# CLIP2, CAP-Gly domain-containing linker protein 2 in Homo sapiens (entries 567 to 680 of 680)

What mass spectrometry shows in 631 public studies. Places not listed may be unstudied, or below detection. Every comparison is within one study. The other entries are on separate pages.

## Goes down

* immortalized human KM155C25 skeletal muscle satellite cells | differentiation day 4 (96 h) vs proliferating myoblasts (day -1) | 1.5-fold (n=3)
* human LNCaP prostate cancer cells vs human RWPE-1 benign prostate epithelial cells | LNCaP prostate cancer cells vs benign RWPE-1 cells, both in MEM | quantified only in RWPE-1 MEM (n=3)
* human MCF7 breast cancer cells | long-term estrogen deprivation vs parental regular medium | 4-fold (n=3)
* human MDA-MB-231 breast cancer cells | actinomycin D (18 h) vs untreated | 1.5-fold (n=5)
* human MHH-ES-1 Ewing sarcoma cells with doxycycline-inducible EWSR1-FLI1 shRNA | doxycycline-induced EWSR1-FLI1 knockdown vs untreated | 2.6-fold (n=3)
* monocyte-derived myeloid cells from healthy human blood donors | CAF-induced MDSC vs immature dendritic cells | 3.5-fold (n=3)
* primary human myotubes differentiated in culture from skeletal muscle myoblasts in serum-free medium | day 10 vs day 1 of differentiation, without IGF1 | 1.5-fold (n=4)
* primary human myotubes differentiated in culture from skeletal muscle myoblasts in serum-free medium | day 10 vs day 1 of differentiation, with IGF1 | 1.6-fold (n=4)
* human NB1 neuroblastoma cells | ALKAL2 with lorlatinib vs ALKAL2 alone, 24 h | 1.3-fold (n=2)
* human PC-3 prostate cancer cells | long-term zinc treatment vs untreated | 1.7-fold (n=3)
* human RPE1 cells arrested in G1 with palbociclib | enlarged cells vs contact-inhibited cells, both in palbociclib for 6 days | 1.4-fold (n=3)
* in vitro differentiated human SGBS adipocytes | rosiglitazone vs DMSO (8 days) | 1.8-fold (n=3)
* in vitro differentiated human SGBS adipocytes | 10 µM TBBPS vs DMSO (8 days) | 1.5-fold (n=4)

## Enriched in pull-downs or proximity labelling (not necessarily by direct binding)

* anti-IGF2BP3 or control IgG immunoprecipitates from human HCT116 cells | anti-IGF2BP3 pull-down vs control IgG, DMSO vehicle | 260-fold (n=3)
* anti-IGF2BP3 or control IgG immunoprecipitates from human HCT116 cells | anti-IGF2BP3 pull-down vs control IgG, tunicamycin | 160-fold (n=3)
* anti-IGF2BP3 or control IgG immunoprecipitates from human HCT116 cells | anti-IGF2BP3 pull-down with RNase wash vs control IgG, DMSO vehicle | 510-fold (n=3)
* APEX2 proximity-labelling streptavidin pull-downs from human HEK293 Flp-In T-REx cells | APEX2-ULK1 vs APEX2 alone, both with non-targeting siRNA | quantified only in APEX2-ULK1, control siRNA (n=3)
* streptavidin pull-downs from patient-derived glioblastoma culture U3017MG | surface-biotinylated capture vs control capture, hypoxia | 6.3-fold (n=3)
* APEX2 proximity-labelling streptavidin pull-downs from human U2OS Flp-In T-REx cells expressing mitochondria-anchored FRB-FIS1 | APEX2-ULK1 wild type vs APEX2 alone, both tethered to mitochondria | quantified only in ULK1 wild-type (n=3)

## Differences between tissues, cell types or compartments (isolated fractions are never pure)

* Homo sapiens | embryonal carcinoma cells vs foreskin fibroblasts | quantified only in Fibroblasts (n=3)
* Homo sapiens CD4+ T cells | nucleus vs cytosol, resting cells | 1.7-fold lower (n=3)
* Homo sapiens CD4+ T cells | membrane/organelle fraction vs cytosol, resting cells | 2.2-fold lower (n=3)
* cortical brain tissue of healthy adult humans | isolated cerebral vessels vs bulk cortical tissue | 5.7-fold lower (n=4)
* microdissected layers of human developing neocortex | cortical plate vs ventricular zone | 3-fold higher (n=4, technical repeats)
* Homo sapiens | embryonic stem cells vs foreskin fibroblasts | quantified only in Fibroblasts (n=3)
* Homo sapiens | fibroblasts vs iPSCs | 2.8-fold higher (n=3)
* Homo sapiens | foreskin fibroblasts vs H9 embryonic stem cells | 1.8-fold higher (n=3)
* Homo sapiens | foreskin fibroblasts vs HS980 embryonic stem cells | 2-fold higher (n=3)
* Homo sapiens foreskin fibroblasts | nuclear vs cytoplasmic fraction, mock-infected | 5.3-fold lower (n=3)
* Homo sapiens iPSC-derived cortical neurons | neurites vs somata, wild-type ZNF804A | 2.4-fold higher (n=5)
* human neural stem cells | nucleus vs whole cell input | 2.9-fold lower (n=4)
* human neural stem cells | nucleus vs cytosol | 3.3-fold lower (n=4)
* Homo sapiens | hSYN1::dTomato+ neurons vs SOX2::EGFP+ progenitors at day 40 | 1.6-fold higher (n=3)
* Homo sapiens | hSYN1::dTomato+ neurons vs SOX2::EGFP+ progenitors at day 60 | 1.5-fold higher (n=3)
* Homo sapiens | subacromial bursa vs supraspinatus tendon | 1.3-fold lower (n=7)
* Homo sapiens | whole adipose tissue vs stromal vascular fraction | 1.7-fold lower (n=7)
* laser-microdissected formalin-fixed post-mortem human brain tissue | white matter vs cortex in control brain | 1.6-fold higher (n=3)

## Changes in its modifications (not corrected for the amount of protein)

* S18 phosphorylation (Q9UDT6): human MIA PaCa-2 pancreatic cancer cells | MRTX1257 (24 h) vs DMSO | 1.5-fold higher (n=4)
* S18 phosphorylation (Q9UDT6): human skin-derived mast cells cultured from skin | SCF (30 min) vs untreated | 3.3-fold lower (n=3)
* S18 phosphorylation (Q9UDT6): human skin-derived mast cells cultured from foreskin tissue | SCF (30 min) vs untreated | 3.3-fold lower (n=3)
* S18 phosphorylation (Q9UDT6): human pluripotent stem cells differentiating into cerebral organoids | 8 days vs 0 min of differentiation | 2.1-fold higher (n=4)
* S190 phosphorylation (Q9UDT6): human ML-1 cells | 10% serum (10 min) vs untreated | 8-fold lower (n=4)
* S202 phosphorylation (Q9UDT6): human PANC-1 pancreatic carcinoma cells | vvDD-IL2 vaccinia virus infection vs mock | 2.2-fold lower (n=4)
* S202 phosphorylation (Q9UDT6): human RPE-1 retinal pigment epithelial cells | kinase-dead DYRK1A(K188R)-SFB vs wild-type DYRK1A-SFB overexpression | 1.7-fold lower (n=4)
* S202 phosphorylation (Q9UDT6): human SW837 colorectal cancer cells | MRTX1257 (72 h) vs DMSO | 11-fold higher (n=4)
* S204 phosphorylation (Q9UDT6): human PANC-1 pancreatic carcinoma cells | vvDD-IL2 vaccinia virus infection vs mock | 1.7-fold lower (n=4)
* S204 phosphorylation (Q9UDT6): human SW837 colorectal cancer cells | MRTX1257 (72 h) vs DMSO | 2.4-fold higher (n=4)
* S207 phosphorylation (Q9UDT6): human foreskin fibroblast HFF-1 cells | monkeypox virus infection (24 h) vs mock | 1.8-fold higher (n=5)
* S207 phosphorylation (Q9UDT6): human MIA PaCa-2 pancreatic cancer cells | MRTX1257 (24 h) vs DMSO | 1.3-fold higher (n=4)
* S207 phosphorylation (Q9UDT6): human PANC-1 pancreatic carcinoma cells | vvDD-IL2 vaccinia virus infection vs mock | 1.5-fold lower (n=4)
* S207 phosphorylation (Q9UDT6): human SW-480 colorectal adenocarcinoma cells | LB-100 (4 µM, 12 h) vs untreated | 1.7-fold higher (n=4)
* S207 phosphorylation (Q9UDT6): human SW837 colorectal cancer cells | MRTX1257 (24 h) vs DMSO | 2-fold higher (n=4)
* S207 phosphorylation (Q9UDT6): human SW837 colorectal cancer cells | MRTX1257 (72 h) vs DMSO | 3.9-fold higher (n=4)
* S207 phosphorylation (Q9UDT6): human U251 glioblastoma cells | 10 µM L41 (72 h) vs untreated | 3.2-fold lower (n=4)
* S209 phosphorylation (Q9UDT6): human RPE-1 retinal pigment epithelial cells | kinase-dead DYRK1A(K188R)-SFB vs wild-type DYRK1A-SFB overexpression | 1.6-fold lower (n=4)
* S211 phosphorylation (Q9UDT6): human PANC-1 pancreatic carcinoma cells | vvDD-IL2 vaccinia virus infection vs mock | 2.3-fold lower (n=4)
* S211 phosphorylation (Q9UDT6): human RPE1 epithelial cells | DYRK1B-SFB overexpression (doxycycline, 36 h) vs DYRK1B control line | 1.9-fold lower (n=2)
* S27 phosphorylation (Q9UDT6): human OVCAR5 ovarian cancer cells | cisplatin for 24 h vs untreated, V5-CT45 cells | quantified only in CT45 cisplatin 24h (n=4)
* S292 phosphorylation (Q9UDT6): human RPE1 epithelial cells | DYRK1B-SFB overexpression (doxycycline, 36 h) vs DYRK1B control line | 1.8-fold lower (n=2)
* S292 phosphorylation (Q9UDT6): human RPE-1 retinal pigment epithelial cells | DYRK1A(WT)-SFB overexpression vs parental | 2-fold lower (n=4)
* S292 phosphorylation (Q9UDT6): human RPE-1 retinal pigment epithelial cells | kinase-dead DYRK1A(K188R)-SFB vs wild-type DYRK1A-SFB overexpression | 2-fold higher (n=4)
* S294 phosphorylation (Q9UDT6): human ACHN kidney cancer cells with RICTOR shRNA vs human ACHN kidney cancer cells with scrambled shRNA | RICTOR shRNA vs scrambled shRNA, both not irradiated | 4.6-fold lower (n=4)
* S294 phosphorylation (Q9UDT6): human ACHN kidney cancer cells with RICTOR shRNA vs human ACHN kidney cancer cells with scrambled shRNA | RICTOR shRNA vs scrambled shRNA, both after ionizing irradiation | 4.5-fold lower (n=4)
* S294 phosphorylation (Q9UDT6): human BL-2 Burkitt lymphoma cells | 30 min anti-IgM stimulation vs unstimulated, both with DMSO solvent | 1.5-fold lower (n=2)
* S294 phosphorylation (Q9UDT6): human cardiac myocytes (HCM) in culture | 10% serum (10 min) vs untreated | 2.1-fold lower (n=4)
* S294 phosphorylation (Q9UDT6): human HCT116 cells | Salmonella infection (30 min) vs uninfected | 2.2-fold lower (n=3)
* S294 phosphorylation (Q9UDT6): human HCT116 cells | Salmonella infection for 2 h vs 30 min | 1.6-fold higher (n=3)
* S294 phosphorylation (Q9UDT6): human MIA PaCa-2 pancreatic cancer cells | MRTX1257 (24 h) vs DMSO | 1.6-fold lower (n=4)
* S294 phosphorylation (Q9UDT6): human ML-1 cells | 10% serum (10 min) vs untreated | 1.8-fold lower (n=4)
* S294 phosphorylation (Q9UDT6): human PANC-1 pancreatic carcinoma cells | vvDD-IL2 vaccinia virus infection vs mock | 1.9-fold lower (n=4)
* S294 phosphorylation (Q9UDT6): human RPE1 epithelial cells | DYRK1B-SFB overexpression (doxycycline, 36 h) vs DYRK1B control line | 3-fold lower (n=2)
* S294 phosphorylation (Q9UDT6): human RPE-1 retinal pigment epithelial cells | DYRK1A(WT)-SFB overexpression vs parental | 2.3-fold lower (n=4)
* S294 phosphorylation (Q9UDT6): human RPE-1 retinal pigment epithelial cells | kinase-dead DYRK1A(K188R)-SFB vs wild-type DYRK1A-SFB overexpression | 2.3-fold higher (n=4)
* S294 phosphorylation (Q9UDT6): human pluripotent stem cells differentiating into cerebral organoids | 4 days vs 0 min of differentiation | 1.5-fold lower (n=4)
* S294 phosphorylation (Q9UDT6): human pluripotent stem cells differentiating into cerebral organoids | 8 days vs 0 min of differentiation | 1.3-fold lower (n=4)
* S294 phosphorylation (Q9UDT6): human SW837 colorectal cancer cells | MRTX1257 (24 h) vs DMSO | 1.3-fold lower (n=4)
* S294 phosphorylation (Q9UDT6): human U251 glioblastoma cells | 10 µM ALGERNON (72 h) vs untreated | 1.6-fold higher (n=4)
* S314 phosphorylation (Q9UDT6): human cardiac myocytes (HCM) in culture | 10% serum (10 min) vs untreated | 5.9-fold lower (n=4)
* S314 phosphorylation (Q9UDT6): human HaCaT cells | 10% serum (10 min) vs untreated | 33-fold lower (n=4)
* S337 phosphorylation (Q9UDT6): human HaCaT cells | 10% serum (10 min) vs untreated | 6.5-fold higher (n=4)
* S352 phosphorylation (Q9UDT6): human HaCaT cells | 10% serum (10 min) vs untreated | 6.2-fold higher (n=4)
* S352 phosphorylation (Q9UDT6): human HCT116 cells | Salmonella infection (30 min) vs uninfected | 3-fold higher (n=3)
* S352 phosphorylation (Q9UDT6): human HCT116 cells | Salmonella infection for 2 h vs 30 min | 2.2-fold lower (n=3)
* S352 phosphorylation (Q9UDT6): human MIA PaCa-2 cells | 10% serum (10 min) vs untreated | 4.7-fold higher (n=4)
* S38 phosphorylation (Q9UDT6): human PANC-1 pancreatic carcinoma cells | vvDD-IL2 vaccinia virus infection vs mock | 1.3-fold lower (n=4)
* S42 phosphorylation (Q9UDT6): human BL-2 Burkitt lymphoma cells | 30 min anti-IgM stimulation vs unstimulated, both with DMSO solvent | 1.8-fold lower (n=2)
* S42 phosphorylation (Q9UDT6): human PANC-1 pancreatic carcinoma cells | vvDD-IL2 vaccinia virus infection vs mock | 1.5-fold lower (n=4)
* S42 phosphorylation (Q9UDT6): human retinal pigment epithelial cells | USP7 inhibitor (2 h) vs untreated | 1.6-fold lower (n=3)
* S42 phosphorylation (Q9UDT6): human retinal pigment epithelial cells | USP7 inhibitor (4 h) vs untreated | 1.6-fold lower (n=2)
* S42 phosphorylation (Q9UDT6): human RPE-1 retinal pigment epithelial cells | DYRK1A(WT)-SFB overexpression vs parental | 2.3-fold lower (n=4)
* S42 phosphorylation (Q9UDT6): human RPE-1 retinal pigment epithelial cells | kinase-dead DYRK1A(K188R)-SFB vs wild-type DYRK1A-SFB overexpression | 2.3-fold higher (n=4)
* S42 phosphorylation (Q9UDT6): human skin-derived mast cells cultured from skin | SCF (8 min) vs untreated | 4.1-fold lower (n=3)
* S42 phosphorylation (Q9UDT6): human skin-derived mast cells cultured from foreskin tissue | SCF (8 min) vs untreated | 4.1-fold lower (n=3)
* S42 phosphorylation (Q9UDT6): human SW837 colorectal cancer cells | MRTX1257 (72 h) vs DMSO | 1.3-fold lower (n=4)
* S49 phosphorylation (Q9UDT6): human cardiac myocytes (HCM) in culture | 10% serum (10 min) vs untreated | 3.5-fold higher (n=4)
* S49 phosphorylation (Q9UDT6): human HaCaT cells | 10% serum (10 min) vs untreated | 49-fold higher (n=4)
* S53 phosphorylation (Q9UDT6): washed blood platelets from healthy adult volunteers | CRP-XL (10 µg/ml, 5 min) vs resting | 2.2-fold higher (n=5)
* S54 phosphorylation (Q9UDT6): washed blood platelets from healthy adult volunteers | CRP-XL (10 µg/ml, 5 min) vs resting | 1.7-fold higher (n=5)
* S54 phosphorylation (Q9UDT6): human PANC-1 pancreatic carcinoma cells | vvDD-IL2 vaccinia virus infection vs mock | 1.6-fold lower (n=4)
* S54 phosphorylation (Q9UDT6): human SW-480 colorectal adenocarcinoma cells | LB-100 (4 µM, 12 h) vs untreated | 1.7-fold higher (n=4)
* S923 phosphorylation (Q9UDT6): human OE19 oesophageal adenocarcinoma cells | lapatinib (24 h) vs DMSO | 1.7-fold higher (n=3)
* S923 phosphorylation (Q9UDT6): human RPE1 epithelial cells | DYRK1B-SFB overexpression (doxycycline, 36 h) vs DYRK1B control line | 1.6-fold higher (n=2)
* S923 phosphorylation (Q9UDT6): human RPE-1 retinal pigment epithelial cells | DYRK1A(WT)-SFB overexpression vs parental | 3.3-fold higher (n=4)
* S923 phosphorylation (Q9UDT6): human RPE-1 retinal pigment epithelial cells | kinase-dead DYRK1A(K188R)-SFB vs wild-type DYRK1A-SFB overexpression | 4-fold lower (n=4)
* S923 phosphorylation (Q9UDT6): human pluripotent stem cells differentiating into cerebral organoids | 4 days vs 0 min of differentiation | 1.5-fold higher (n=4)
* S923 phosphorylation (Q9UDT6): human pluripotent stem cells differentiating into cerebral organoids | 8 days vs 0 min of differentiation | 1.9-fold higher (n=4)
* S923 phosphorylation (Q9UDT6): human U251 glioblastoma cells | 10 µM ALGERNON (72 h) vs untreated | 1.5-fold lower (n=4)
* T146 phosphorylation (Q9UDT6): human OVCAR-8 ovarian cancer cells | brigatinib (2.5 µM, 24 h) vs untreated | 2.8-fold lower (n=3)
* T150 phosphorylation (Q9UDT6): human cardiac myocytes (HCM) in culture | 10% serum (10 min) vs untreated | 3.2-fold higher (n=4)
* T177 phosphorylation (Q9UDT6): human cardiac myocytes (HCM) in culture | 10% serum (10 min) vs untreated | 1.8-fold lower (n=4)
* T177 phosphorylation (Q9UDT6): human HaCaT cells | 10% serum (10 min) vs untreated | 2.1-fold lower (n=4)
* T177 phosphorylation (Q9UDT6): human MIA PaCa-2 cells | 10% serum (10 min) vs untreated | 1.5-fold lower (n=4)
* T177 phosphorylation (Q9UDT6): differentiated human SGBS adipocytes at day 12 | 2 µM rosiglitazone vs solvent control | quantified only in solvent (n=4)
* T23 phosphorylation (Q9UDT6): washed blood platelets from healthy adult volunteers | CRP-XL (10 µg/ml, 5 min) vs resting | 2.1-fold higher (n=5)